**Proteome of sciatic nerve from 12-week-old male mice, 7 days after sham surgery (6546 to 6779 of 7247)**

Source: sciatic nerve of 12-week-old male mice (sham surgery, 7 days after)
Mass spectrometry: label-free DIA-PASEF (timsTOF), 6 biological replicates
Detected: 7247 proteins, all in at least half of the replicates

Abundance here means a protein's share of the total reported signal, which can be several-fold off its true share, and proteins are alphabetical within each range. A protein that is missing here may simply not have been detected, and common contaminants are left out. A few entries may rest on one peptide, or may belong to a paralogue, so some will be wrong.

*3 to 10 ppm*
Aass Alpha-aminoadipic semialdehyde synthase, mitochondrial
Ablim3 Actin-binding LIM protein 3
Accs 1-aminocyclopropane-1-carboxylate synthase-like protein 1
Actg1 Actin, cytoplasmic 2
Adamts5 A disintegrin and metalloproteinase with thrombospondin motifs 5
Adar Double-stranded RNA-specific adenosine deaminase
Adarb1 Double-stranded RNA-specific editase 1
Agmo Alkylglycerol monooxygenase
Ak4 Adenylate kinase 4, mitochondrial
Alg13 UDP-N-acetylglucosamine transferase subunit ALG13
Amn1 Protein AMN1 homolog
Angel2 Protein angel homolog 2
Apbb2 Amyloid beta precursor protein binding family B member 2
Arhgap15 Rho GTPase-activating protein 15
Arhgap32 Rho GTPase-activating protein 32
Atf2/Atf7 Cyclic AMP-dependent transcription factor ATF-2
Avl9 Late secretory pathway protein AVL9 homolog
Azi2 5-azacytidine-induced protein 2
B3galnt1 UDP-GalNAc:beta-1,3-N-acetylgalactosaminyltransferase 1
Bmper BMP-binding endothelial regulator protein
Bnip3l BCL2/adenovirus E1B 19 kDa protein-interacting protein 3-like
Brix1 Ribosome biogenesis protein BRX1 homolog
Brk1 Protein BRICK1
Bst1 ADP-ribosyl cyclase/cyclic ADP-ribose hydrolase 2
Bysl Bystin
Cactin Splicing factor Cactin
Calm4 Calmodulin-4
Card9 Caspase recruitment domain-containing protein 9
Casc3 Protein CASC3
Cbll1 E3 ubiquitin-protein ligase Hakai
Ccdc97 Coiled-coil domain-containing protein 97
Ccl21a/Ccl21b/Ccl21c C-C motif chemokine 21a
Ccnd1 G1/S-specific cyclin-D1
Cd300a CMRF35-like molecule 8
Cebpz CCAAT/enhancer-binding protein zeta
Chd5 Chromodomain-helicase-DNA-binding protein 5
Clcn3 H(+)/Cl(-) exchange transporter 3
Cldn11 Claudin-11
Cldn22 Claudin-22
Cnot11 CCR4-NOT transcription complex subunit 11
Coa3 Cytochrome c oxidase assembly factor 3 homolog, mitochondrial
Colec11 Collectin-11
Coq8b Atypical kinase COQ8B, mitochondrial
Crocc Rootletin
Cstpp1 Centriolar satellite-associated tubulin polyglutamylase complex regulator 1
Dcun1d5 DCN1-like protein 5
Decr2 Peroxisomal 2,4-dienoyl-CoA reductase [(3E)-enoyl-CoA-producing]
Dhrs13 Dehydrogenase/reductase SDR family member 13
Dicer1 Endoribonuclease Dicer
Dlk1 Protein delta homolog 1
Dnal1 Dynein axonemal light chain 1
Dnmbp Dynamin-binding protein
Dtnbp1 Dysbindin
Eapp E2F-associated phosphoprotein
Egfl7 Epidermal growth factor-like protein 7
Ehmt1 Histone-lysine N-methyltransferase EHMT1
Ehmt2 Histone-lysine N-methyltransferase EHMT2
Emg1 Ribosomal RNA small subunit methyltransferase NEP1
Eny2 Transcription and mRNA export factor ENY2
Ercc4 DNA repair endonuclease XPF
Fbxw5 F-box/WD repeat-containing protein 5
Foxred1 FAD-dependent oxidoreductase domain-containing protein 1
Gcc1 GRIP and coiled-coil domain-containing protein 1
Gkap1 G kinase-anchoring protein 1
Glcci1 Glucocorticoid-induced transcript 1 protein
Gpatch11 G patch domain-containing protein 11
Gtf2h4 General transcription factor IIH subunit 4
Haus5 HAUS augmin-like complex subunit 5
Hecw2 E3 ubiquitin-protein ligase HECW2
Hmg20a High mobility group protein 20A
Hpgds Hematopoietic prostaglandin D synthase
Ihh/Shh Indian hedgehog protein
Insc Protein inscuteable homolog
Ints10 Integrator complex subunit 10
Ints11 Integrator complex subunit 11
Ints12 Integrator complex subunit 12
Iqcb1 IQ calmodulin-binding motif-containing protein 1
Irak1 Interleukin-1 receptor-associated kinase 1
Ireb2 Iron-responsive element-binding protein 2
Irs1 Insulin receptor substrate 1
Isg20 Interferon-stimulated gene 20 kDa protein
Itgal Integrin alpha-L
Itprip Inositol 1,4,5-trisphosphate receptor-interacting protein
Kctd7 BTB/POZ domain-containing protein KCTD7
Kifc1 Kinesin-like protein KIFC1
Krit1 Krev interaction trapped protein 1
Krt18/Krt19 Keratin, type I cytoskeletal 18
Lamc3 Laminin subunit gamma-3
Ldb1 LIM domain-binding protein 1
Leng8 Leukocyte receptor cluster member 8 homolog
Lilrb3
Lipt1 Lipoyl amidotransferase LIPT1, mitochondrial
Lmo4 LIM domain transcription factor LMO4
Lmod1 Leiomodin-1
Lpcat4 Lysophospholipid acyltransferase LPCAT4
Lrp4 Low-density lipoprotein receptor-related protein 4
Lurap1 Leucine rich adaptor protein 1
Maf Transcription factor Maf
Map3k15/Map3k5 Mitogen-activated protein kinase kinase kinase 15
Map3k2/Map3k3 Mitogen-activated protein kinase kinase kinase 2
Marveld1 MARVEL domain-containing protein 1
Mbd1 Methyl-CpG-binding domain protein 1
Me3 NADP-dependent malic enzyme, mitochondrial
Med18 Mediator of RNA polymerase II transcription subunit 18
Med23 Mediator of RNA polymerase II transcription subunit 23
Megf8 Multiple epidermal growth factor-like domains protein 8
Men1 Menin
Mettl21A Protein N-lysine methyltransferase METTL21A
Mgrn1 E3 ubiquitin-protein ligase MGRN1
Minpp1 Multiple inositol polyphosphate phosphatase 1
Mmp10/Mmp3 Stromelysin-2
Mnat1 CDK-activating kinase assembly factor MAT1
Mocos Molybdenum cofactor sulfurase
Mphosph10 U3 small nucleolar ribonucleoprotein protein MPP10
Mrpl32 Large ribosomal subunit protein bL32m
Mrps18b Small ribosomal subunit protein mS40
Mrs2 Magnesium transporter MRS2 homolog, mitochondrial
Mt2 Metallothionein-2
Mylk2 Myosin light chain kinase 2, skeletal/cardiac muscle
Nab2 NGFI-A-binding protein 2
Nacc2 Nucleus accumbens-associated protein 2
Nap1l5 Nucleosome assembly protein 1-like 5
Nek3 Serine/threonine-protein kinase Nek3
Nme4 Nucleoside diphosphate kinase, mitochondrial
Nol10 Nucleolar protein 10
Nop53 Ribosome biogenesis protein NOP53
Notch1/Notch3 Neurogenic locus notch homolog protein 1
Npnt Nephronectin
Nprl3 GATOR1 complex protein NPRL3
Nsa2 Ribosome biogenesis protein NSA2 homolog
Ntaq1 Protein N-terminal glutamine amidohydrolase
Pan2 PAN2-PAN3 deadenylation complex catalytic subunit Pan2
Patj InaD-like protein
Pex10 Peroxisome biogenesis factor 10
Pex13 Peroxisomal membrane protein PEX13
Phc2/Phc3 Polyhomeotic-like protein 2
Phf6 PHD finger protein 6
Pik3ip1 Phosphoinositide-3-kinase-interacting protein 1
Pja1 E3 ubiquitin-protein ligase Praja-1
Plcl2 Inactive phospholipase C-like protein 2
Pola2 DNA polymerase alpha subunit B
Polr2j DNA-directed RNA polymerase II subunit RPB11
Ppm1m Protein phosphatase 1M
Prickle2 Prickle-like protein 2
Prim1 DNA primase small subunit
Prnd Prion-like protein doppel
Proz Vitamin K-dependent protein Z
Prr14 Proline-rich protein 14
Prr15 Proline-rich protein 15
Ptpn14/Ptpn21 Tyrosine-protein phosphatase non-receptor type 14
Ptprn Receptor-type tyrosine-protein phosphatase-like N
Rasgrf2 Ras-specific guanine nucleotide-releasing factor 2
Rasgrp2 RAS guanyl-releasing protein 2
Rbm19 Probable RNA-binding protein 19
Rgma Repulsive guidance molecule A
Rictor Rapamycin-insensitive companion of mTOR
Rlim E3 ubiquitin-protein ligase RLIM
Rnaseh2c Ribonuclease H2 subunit C
Rnf115 E3 ubiquitin-protein ligase RNF115
Rnf141 RING finger protein 141
Rngtt mRNA-capping enzyme
Ror1 Inactive tyrosine-protein kinase transmembrane receptor ROR1
Rrp12 RRP12-like protein
Rundc3a RUN domain-containing protein 3A
Rybp RING1 and YY1-binding protein
Samd14 Sterile alpha motif domain-containing protein 14
Sap30bp SAP30-binding protein
Scn10a/Scn5a/Scn9a Sodium channel protein type 10 subunit alpha
Scube1/Scube2 Signal peptide, CUB and EGF-like domain-containing protein 1
Sec14l1 SEC14-like protein 1
Sec61a2 Protein transport protein Sec61 subunit alpha isoform 2
Selenok Selenoprotein K
Setd1a Histone-lysine N-methyltransferase SETD1A
Sh3bgr SH3 domain-binding glutamic acid-rich protein
Shank3 SH3 and multiple ankyrin repeat domains protein 3
Slc16a10 Monocarboxylate transporter 10
Slc31a1 High affinity copper uptake protein 1
Slc35a1 CMP-sialic acid transporter
Slc35b1 Solute carrier family 35 member B1
Slc36a1 Proton-coupled amino acid transporter 1
Slc39a11 Zinc transporter ZIP11
Slc4a10/Slc4a7/Slc4a8 Sodium-driven chloride bicarbonate exchanger
Slc4a3 Anion exchange protein 3
Slc6a13 Sodium- and chloride-dependent GABA transporter 2
Smcr8 Guanine nucleotide exchange protein SMCR8
Smtnl2 Smoothelin-like protein 2
Smyd3 Histone-lysine N-methyltransferase SMYD3
Snrk SNF-related serine/threonine-protein kinase
Snx10 Sorting nexin-10
Snx29 Sorting nexin-29
Sp2 Transcription factor Sp2
Spata5
Spg11 Spatacsin
Spon2 Spondin-2
Ssh3 Protein phosphatase Slingshot homolog 3
St3gal4 CMP-N-acetylneuraminate-beta-galactosamide-alpha-2,3-sialyltransferase 4
Steap2 Metalloreductase STEAP2
Svs6 Seminal vesicle secretory protein 6
Syt7 Synaptotagmin-7
Tarbp2 RISC-loading complex subunit TARBP2
Tdp2 Tyrosyl-DNA phosphodiesterase 2
Tesk1 Dual specificity testis-specific protein kinase 1
Tfb1m Dimethyladenosine transferase 1, mitochondrial
Tgs1 Trimethylguanosine synthase
Tlr7 Toll-like receptor 7
Tmed8 Protein TMED8
Tmem106a Transmembrane protein 106A
Tmem53 Transmembrane protein 53
Tprkb EKC/KEOPS complex subunit Tprkb
Traf7 E3 ubiquitin-protein ligase TRAF7
Trak1 Trafficking kinesin-binding protein 1
Trim12a Tripartite motif-containing protein 12A
Trmu Mitochondrial tRNA-specific 2-thiouridylase 1
Tsku Tsukushi
Ttbk2 Tau-tubulin kinase 2
Twsg1 Twisted gastrulation protein homolog 1
Tyms Thymidylate synthase
Tyw1 S-adenosyl-L-methionine-dependent tRNA 4-demethylwyosine synthase TYW1
Uqcr11 Cytochrome b-c1 complex subunit 10
Usp30 Ubiquitin carboxyl-terminal hydrolase 30
Utp20 Small subunit processome component 20 homolog
Vps37b Vacuolar protein sorting-associated protein 37B
Wasf3 Actin-binding protein WASF3
Wbp4 WW domain-binding protein 4
Wdr35 WD repeat-containing protein 35
Xirp1 Xin actin-binding repeat-containing protein 1
Xxylt1 Xyloside xylosyltransferase 1
Yipf6 Protein YIPF6
Yju2 Splicing factor YJU2
Zbtb7a Zinc finger and BTB domain-containing protein 7A
Zdhhc8 Palmitoyltransferase ZDHHC8
Zeb1 Zinc finger E-box-binding homeobox 1
Zfyve16 Zinc finger FYVE domain-containing protein 16
Znf185 Zinc finger protein 185